# Escherichia coli DNA-binding transcriptional regulator BolA (bolA)

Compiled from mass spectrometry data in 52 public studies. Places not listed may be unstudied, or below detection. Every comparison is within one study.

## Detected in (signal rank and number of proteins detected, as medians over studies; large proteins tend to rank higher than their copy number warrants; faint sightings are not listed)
* cultured cells (Escherichia coli with Escherichia phage hildybeyeler): #630 of 2400 (1 study)
* biofilm: #560 of 1800 (1 study)
* cultured cells: #880 of 1900 (43 studies, middle half 670 to 1100)
* adhered cells: #640 of 950 (1 study)
* cultured cells (Escherichia coli with Escherichia virus T7): #1600 of 2700 (1 study)

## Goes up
* pta mutant vs wild type — Escherichia coli cells — 1.5× (n=3)
* carbon starvation (4 h in M9 salts without carbon) vs exponential growth in LB — Escherichia coli K-12 cultures grown in LB — 13× (n=2)
* 20S particles vs 30S particles, both in rneΔMTS strain — 20S particles from sucrose gradients of Escherichia coli K-12 cells vs 30S ribosomal particles from sucrose gradients of Escherichia coli K-12 cells — 4.5× (n=3)
* nitroxoline-resistant mutant M10 vs wild type — Escherichia coli ATCC 25922 grown to early stationary phase in Mueller-Hinton broth — 2.9× (n=4)

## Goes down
* reduced CM-AMP1 (sub-lethal) vs untreated — Escherichia coli K-12 cultures — 2× (n=5)
* tusA deletion vs wild type — Escherichia coli BW25113 cells grown anaerobically in LB with nitrate — 2.3× (n=3)
* mnmA deletion vs wild type — Escherichia coli BW25113 cells grown anaerobically in LB with nitrate — 1.9× (n=3)
* evolved K4Me2 vs K4e parental strain, during mevalonate production — engineered formatotrophic Escherichia coli K4 strains carrying the mevalonate pathway plasmid — 2.4× (n=4)
* stationary phase (22 h) vs exponential phase (3 h) — Escherichia coli BLR(DE3) cells grown in Luria Bertani broth — 17× (n=5)

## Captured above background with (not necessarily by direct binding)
* Resc4 pull-down vs column without bait — soluble lysate of Escherichia coli on Ni-NTA columns — quantified only in Resc4 bait (n=2)
* DXPS-ABP 1 adduct pull-down vs biotin control — pull-downs from Escherichia coli MG1655 lysate with immobilized DXPS-ABP 1 adducts — 6.3× (n=3, technical repeats)